# SKIV2L2 EntrezGene, Bos taurus

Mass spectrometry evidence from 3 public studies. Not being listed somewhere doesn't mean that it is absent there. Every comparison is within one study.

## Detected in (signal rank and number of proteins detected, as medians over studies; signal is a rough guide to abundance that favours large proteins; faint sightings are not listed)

• MDBK cells — no. 640 of 3100 (1 study)
• peripheral blood lymphocytes — no. 510 of 1900 (1 study)
• MDBK cells (Bos taurus with Caprine alphaherpesvirus 1) — no. 670 of 3100 (1 study)
• testis — no. 2900 of 4400 (1 study)